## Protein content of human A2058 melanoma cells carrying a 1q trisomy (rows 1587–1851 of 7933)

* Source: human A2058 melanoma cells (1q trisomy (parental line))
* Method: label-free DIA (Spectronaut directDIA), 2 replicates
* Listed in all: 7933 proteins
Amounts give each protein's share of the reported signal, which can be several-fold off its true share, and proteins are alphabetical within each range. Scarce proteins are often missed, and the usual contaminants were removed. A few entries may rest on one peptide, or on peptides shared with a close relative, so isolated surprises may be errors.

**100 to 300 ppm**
symbol,protein name
ABRACL,Costars family protein ABRACL
ACAA1,"3-ketoacyl-CoA thiolase, peroxisomal"
ADI1,Acireductone dioxygenase
AGPS,"Alkyldihydroxyacetonephosphate synthase, peroxisomal"
ALDH1B1,"Aldehyde dehydrogenase X, mitochondrial"
AP3B1,AP-3 complex subunit beta-1
AP3D1,AP-3 complex subunit delta-1
AP3S1,AP-3 complex subunit sigma-1
ARF5,ADP-ribosylation factor 5
ARFIP1,Arfaptin-1
ARPC1A,Actin-related protein 2/3 complex subunit 1A
ATF1,Cyclic AMP-dependent transcription factor ATF-1
ATP11A,Phospholipid-transporting ATPase IH
B2M,Beta-2-microglobulin
BIN1,Myc box-dependent-interacting protein 1
BROX,BRO1 domain-containing protein BROX
CD59,CD59 glycoprotein
CDC123,Translation initiation factor eIF2 assembly protein
CDK9,Cyclin-dependent kinase 9
CDKN2A,Cyclin-dependent kinase inhibitor 2A
CEMIP2,Cell surface hyaluronidase CEMIP2
CHMP1A,Charged multivesicular body protein 1a
CLPX,"ATP-dependent clpX-like chaperone, mitochondrial"
COPS5,COP9 signalosome complex subunit 5
COPS7A,COP9 signalosome complex subunit 7a
COPS8,COP9 signalosome complex subunit 8
COX17,Cytochrome c oxidase copper chaperone
CRYBG1,Beta/gamma crystallin domain-containing protein 1
CSNK1A1,Casein kinase I isoform alpha
CTNNB1,Catenin beta-1
CTSZ,Cathepsin Z
CYB561D2,Transmembrane reductase CYB561D2
CYB5B,Cytochrome b5 type B
CYB5R1,NADH-cytochrome b5 reductase 1
DDX23,Probable ATP-dependent RNA helicase DDX23
DDX54,ATP-dependent RNA helicase DDX54
DERL1,Derlin-1
DKC1,H/ACA ribonucleoprotein complex subunit DKC1
DNAJC3,DnaJ homolog subfamily C member 3
DOCK7,Dedicator of cytokinesis protein 7
DPY30,Protein dpy-30 homolog
DPYSL3,Dihydropyrimidinase-related protein 3
DRG2,Developmentally-regulated GTP-binding protein 2
DSP,Desmoplakin
EIF1AY,"Eukaryotic translation initiation factor 1A, Y-chromosomal"
EIF2B4,Translation initiation factor eIF2B subunit delta
EIF4G3,Eukaryotic translation initiation factor 4 gamma 3
ENY2,Transcription and mRNA export factor ENY2
FAF2,FAS-associated factor 2
FAM120A,Constitutive coactivator of PPAR-gamma-like protein 1
FAM3C,Protein FAM3C
FAM98B,Protein FAM98B
FN1,Fibronectin
FN3K,Fructosamine-3-kinase
FTH1,Ferritin heavy chain
GMPPB,Mannose-1-phosphate guanylyltransferase catalytic subunit beta
GNA13,Guanine nucleotide-binding protein subunit alpha-13
GNAS,Guanine nucleotide-binding protein G(s) subunit alpha isoforms short
GNB1,Guanine nucleotide-binding protein G(I)/G(S)/G(T) subunit beta-1
GSS,Glutathione synthetase
GSTM2,Glutathione S-transferase Mu 2
HDHD5,Haloacid dehalogenase-like hydrolase domain-containing 5
HEXA,Beta-hexosaminidase subunit alpha
HPS1,BLOC-3 complex member HPS1
HSD17B12,Very-long-chain 3-oxoacyl-CoA reductase
HSPA14,Heat shock 70 kDa protein 14
HTRA2,"Serine protease HTRA2, mitochondrial"
IER3IP1,Immediate early response 3-interacting protein 1
IGFBP5,Insulin-like growth factor-binding protein 5
ITGAV,Integrin alpha-V
IVD,"Isovaleryl-CoA dehydrogenase, mitochondrial"
KLC1,Kinesin light chain 1
KPNA4,Importin subunit alpha-3
LAMC1,Laminin subunit gamma-1
LANCL1,Glutathione S-transferase LANCL1
LARP4,La-related protein 4
LBR,Delta(14)-sterol reductase LBR
LIMS1,LIM and senescent cell antigen-like-containing domain protein 1
LIN7C,Protein lin-7 homolog C
LSM2,U6 snRNA-associated Sm-like protein LSm2
LUC7L,Putative RNA-binding protein Luc7-like 1
LYAR,Cell growth-regulating nucleolar protein
MACF1,"Microtubule-actin cross-linking factor 1, isoforms 1/2/3/4/5"
MAP2K2,Dual specificity mitogen-activated protein kinase kinase 2
MDN1,Midasin
MLEC,Malectin
MRPL19,Large ribosomal subunit protein bL19m
MRPL21,Large ribosomal subunit protein bL21m
MRPL24,Large ribosomal subunit protein uL24m
MRPL34,Large ribosomal subunit protein bL34m
MRPL38,Large ribosomal subunit protein mL38
MRPL50,Large ribosomal subunit protein mL50
MRPS27,Small ribosomal subunit protein mS27
MRPS6,Small ribosomal subunit protein bS6m
MTA2,Metastasis-associated protein MTA2
MTHFD2,"Bifunctional methylenetetrahydrofolate dehydrogenase/cyclohydrolase, mitochondrial"
MYC,Myc proto-oncogene protein
MYCBP,c-Myc-binding protein
NAA10,N-alpha-acetyltransferase 10
NAGK,N-acetyl-D-glucosamine kinase
NAPRT,Nicotinate phosphoribosyltransferase
NCDN,Neurochondrin
NCKAP1,Nck-associated protein 1
NDUFA9,"NADH dehydrogenase [ubiquinone] 1 alpha subcomplex subunit 9, mitochondrial"
NDUFAF5,"Arginine-hydroxylase NDUFAF5, mitochondrial"
NDUFB1,NADH dehydrogenase [ubiquinone] 1 beta subcomplex subunit 1
NDUFB6,NADH dehydrogenase [ubiquinone] 1 beta subcomplex subunit 6
NDUFB9,NADH dehydrogenase [ubiquinone] 1 beta subcomplex subunit 9
NENF,Neudesin
NIBAN2,Protein Niban 2
NSA2,Ribosome biogenesis protein NSA2 homolog
NUBP1,Cytosolic Fe-S cluster assembly factor NUBP1
NUCB1,Nucleobindin-1
NUP214,Nuclear pore complex protein Nup214
NUP43,Nucleoporin Nup43
NUP50,Nuclear pore complex protein Nup50
NUP88,Nuclear pore complex protein Nup88
OSBP,Oxysterol-binding protein 1
OSTF1,Osteoclast-stimulating factor 1
PAK1IP1,p21-activated protein kinase-interacting protein 1
PALLD,Palladin
PELP1,"Proline-, glutamic acid- and leucine-rich protein 1"
PFDN5,Prefoldin subunit 5
PHF5A,PHD finger-like domain-containing protein 5A
PIR,Pirin
PLCG1,"1-phosphatidylinositol 4,5-bisphosphate phosphodiesterase gamma-1"
PLP2,Proteolipid protein 2
PLPBP,Pyridoxal phosphate homeostasis protein
PMM2,Phosphomannomutase 2
POLR1C,DNA-directed RNA polymerases I and III subunit RPAC1
POLR2A,DNA-directed RNA polymerase II subunit RPB1
POLR2E,"DNA-directed RNA polymerases I, II, and III subunit RPABC1"
PPAT,Amidophosphoribosyltransferase
PPP1R14B,Protein phosphatase 1 regulatory subunit 14B
PPP2CA,Serine/threonine-protein phosphatase 2A catalytic subunit alpha isoform
PPP2R2A,Serine/threonine-protein phosphatase 2A 55 kDa regulatory subunit B alpha isoform
PRPF6,Pre-mRNA-processing factor 6
PRPSAP2,Phosphoribosyl pyrophosphate synthase-associated protein 2
PRRC2A,Protein PRRC2A
PRXL2A,Peroxiredoxin-like 2A
PSMG1,Proteasome assembly chaperone 1
PTCD3,Small ribosomal subunit protein mS39
PTPN11,Tyrosine-protein phosphatase non-receptor type 11
PUM3,Pumilio homolog 3
RAB3D,Ras-related protein Rab-3D
RABL6,Rab-like protein 6
RAD21,Double-strand-break repair protein rad21 homolog
RAI1,Retinoic acid-induced protein 1
RALA,Ras-related protein Ral-A
RAP2B,Ras-related protein Rap-2b
RBM26,RNA-binding protein 26
RELA,Transcription factor p65
RGPD3,RanBP2-like and GRIP domain-containing protein 3
RINT1,RAD50-interacting protein 1
RPA2,Replication protein A 32 kDa subunit
RPA3,Replication protein A 14 kDa subunit
RPL7L1,Ribosomal protein uL30-like
RPRD1B,Regulation of nuclear pre-mRNA domain-containing protein 1B
RRM2,Ribonucleoside-diphosphate reductase subunit M2
RRP1B,Ribosomal RNA processing protein 1 homolog B
S100A4,Protein S100-A4
SCD,Stearoyl-CoA desaturase
SCP2,Sterol carrier protein 2
SDCBP,Syntenin-1
SEC13,Protein SEC13 homolog
SEC24A,Protein transport protein Sec24A
SLC15A4,Solute carrier family 15 member 4
SMARCA5,SWI/SNF-related matrix-associated actin-dependent regulator of chromatin subfamily A member 5
SMARCC1,SWI/SNF complex subunit SMARCC1
SMU1,WD40 repeat-containing protein SMU1
SNTB2,Beta-2-syntrophin
SNX27,Sorting nexin-27
SORD,Sorbitol dehydrogenase
SPCS3,Signal peptidase complex subunit 3
SRP54,Signal recognition particle subunit SRP54
SRP72,Signal recognition particle subunit SRP72
SRPRA,Signal recognition particle receptor subunit alpha
STXBP1,Syntaxin-binding protein 1
SUCLA2,"Succinate--CoA ligase [ADP-forming] subunit beta, mitochondrial"
SUPT4H1,Transcription elongation factor SPT4
SVIL,Supervillin
TBC1D4,TBC1 domain family member 4
TECR,Very-long-chain enoyl-CoA reductase
TIGAR,"Fructose-2,6-bisphosphatase TIGAR"
TIMM8A,Mitochondrial import inner membrane translocase subunit Tim8 A
TM9SF3,Transmembrane 9 superfamily member 3
TMED5,Transmembrane emp24 domain-containing protein 5
TMED9,Transmembrane emp24 domain-containing protein 9
TMEM97,Sigma intracellular receptor 2
TNMD,Tenomodulin
TOMM6,Mitochondrial import receptor subunit TOM6 homolog
TOP2B,DNA topoisomerase 2-beta
TOR1AIP2,Torsin-1A-interacting protein 2
TPMT,Thiopurine S-methyltransferase
TRIM25,E3 ubiquitin/ISG15 ligase TRIM25
TSNAXIP1,Translin-associated factor X-interacting protein 1
TSPO,Translocator protein
TUBA1C,Tubulin alpha-1C chain
TWIST1,Twist-related protein 1
UBA6,Ubiquitin-like modifier-activating enzyme 6
UBL4A,Ubiquitin-like protein 4A
UBL5,Ubiquitin-like protein 5
UCK1,Uridine-cytidine kinase 1
UCK2,Uridine-cytidine kinase 2
UFC1,Ubiquitin-fold modifier-conjugating enzyme 1
UGT1A6,UDP-glucuronosyltransferase 1A6
VAMP2,Vesicle-associated membrane protein 2
VAPB,Vesicle-associated membrane protein-associated protein B/C
VIL1,Villin-1
WASL,Actin nucleation-promoting factor WASL
WDR62,WD repeat-containing protein 62
XPO7,Exportin-7
XRCC1,DNA repair protein XRCC1
YTHDF2,YTH domain-containing family protein 2
ZC3H15,Zinc finger CCCH domain-containing protein 15
ZFR,Zinc finger RNA-binding protein
ZNF326,DBIRD complex subunit ZNF326
ZNRD2,Protein ZNRD2
ZPR1,Zinc finger protein ZPR1
ZRANB2,Zinc finger Ran-binding domain-containing protein 2

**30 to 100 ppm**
gene,protein name
ALDH3A2,Aldehyde dehydrogenase family 3 member A2
ALPP,"Alkaline phosphatase, placental type"
APOO,MICOS complex subunit MIC26
ARL1,ADP-ribosylation factor-like protein 1
COPS6,COP9 signalosome complex subunit 6
DSG2,Desmoglein-2
EIF2B5,Translation initiation factor eIF2B subunit epsilon
EML2,Echinoderm microtubule-associated protein-like 2
ESYT2,Extended synaptotagmin-2
ETHE1,"Persulfide dioxygenase ETHE1, mitochondrial"
FLAD1,FAD synthase
FXR1,RNA-binding protein FXR1
GABARAPL2,Gamma-aminobutyric acid receptor-associated protein-like 2
GLRX5,"Glutaredoxin-related protein 5, mitochondrial"
GORASP2,Golgi reassembly-stacking protein 2
HAGH,"Hydroxyacylglutathione hydrolase, mitochondrial"
HAT1,Histone acetyltransferase type B catalytic subunit
KRR1,KRR1 small subunit processome component homolog
MEPCE,7SK snRNA methylphosphate capping enzyme
MGST3,"Glutathione S-transferase 3, mitochondrial"
MRPS18B,Small ribosomal subunit protein mS40
MRPS2,Small ribosomal subunit protein uS2m
NDUFS8,"NADH dehydrogenase [ubiquinone] iron-sulfur protein 8, mitochondrial"
NHP2,H/ACA ribonucleoprotein complex subunit 2
NIP7,60S ribosome subunit biogenesis protein NIP7 homolog
NPM3,Nucleoplasmin-3
NQO2,Ribosyldihydronicotinamide dehydrogenase [quinone]
NUBP2,Cytosolic Fe-S cluster assembly factor NUBP2
POLR2B,DNA-directed RNA polymerase II subunit RPB2
PPP5C,Serine/threonine-protein phosphatase 5
RBM3,RNA-binding protein 3
SEC63,Translocation protein SEC63 homolog
SKIC3,Superkiller complex protein 3
SMC4,Structural maintenance of chromosomes protein 4
SNCA,Alpha-synuclein
SPRYD4,SPRY domain-containing protein 4
STAM,Signal transducing adapter molecule 1
STUB1,E3 ubiquitin-protein ligase CHIP
TIMM9,Mitochondrial import inner membrane translocase subunit Tim9
TMEM238,Transmembrane protein 238
TUBAL3,Tubulin alpha chain-like 3
UBTF,Nucleolar transcription factor 1
VPS4B,Vacuolar protein sorting-associated protein 4B
VPS51,Vacuolar protein sorting-associated protein 51 homolog
WBP11,WW domain-binding protein 11